**SPAC513.07, Putative uncharacterized oxidoreductase C513.07, Schizosaccharomyces pombe**

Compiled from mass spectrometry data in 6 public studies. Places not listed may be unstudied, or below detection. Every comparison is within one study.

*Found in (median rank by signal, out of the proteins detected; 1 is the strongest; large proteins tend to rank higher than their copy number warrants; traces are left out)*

cultured cells | #910 of 1800 (4 studies, 460 to 1300)

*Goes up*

phosphate-free medium for 4 h vs before starvation — Schizosaccharomyces pombe whole-cell lysates — 2.7-fold
phosphate-free medium for 8 h vs before starvation — Schizosaccharomyces pombe whole-cell lysates — 4.2-fold
phosphate-free medium for 12 h vs before starvation — Schizosaccharomyces pombe whole-cell lysates — 4.2-fold
phosphate-free medium for 24 h vs before starvation — Schizosaccharomyces pombe whole-cell lysates — 4.9-fold
phosphate starvation for 12 h vs phosphate-replete medium — culture medium of Schizosaccharomyces pombe cells grown in defined synthetic medium for 12 h — 7.6-fold (n=3)